== Bacillus subtilis ydbT UPF0699 transmembrane protein YdbT ==

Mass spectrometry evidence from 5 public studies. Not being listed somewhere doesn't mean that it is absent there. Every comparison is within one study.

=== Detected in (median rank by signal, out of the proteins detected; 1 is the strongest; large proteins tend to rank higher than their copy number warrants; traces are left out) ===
cultured cells | no. 1000 of 1900 (2 studies, 980 to 1100)

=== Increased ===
crude membrane fraction of Bacillus subtilis 168 carrying pRAG3::isaA grown in LB medium; subtilin-induced IsaA production (2 h) vs non-induced: quantified only in IsaA induced (n=3)
Bacillus subtilis strain 168 (KM0) cells grown in mineral salt medium; 75 g/L surfactin (10 min) vs untreated: 1.7× (n=3)
Bacillus subtilis PY79 wild-type cells; 3% ethanol (60 min) vs untreated: 3.9× (n=3)
Bacillus subtilis PY79 cells with clean deletion of rsbRA-rsbS and all other stressosome components; 3% ethanol (60 min) vs untreated, in stressosome deletion strain: 5.1× (n=3)
Bacillus subtilis PY79 cells with stop codons in rsbRA and rsbS and deletion of other stressosome components; 3% ethanol (60 min) vs untreated, in rsbRA/rsbS stop-codon strain: 4.1× (n=3)